**Pectinesterase inhibitor (LOC107925625) in Gossypium hirsutum**

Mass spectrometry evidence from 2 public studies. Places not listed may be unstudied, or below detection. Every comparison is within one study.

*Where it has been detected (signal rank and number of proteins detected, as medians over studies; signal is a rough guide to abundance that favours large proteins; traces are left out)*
mature pollen: #120 of 4400 (1 study)
pollen: #77 of 810 (1 study)
pollen, binucleate microspore stage: #670 of 4500 (1 study)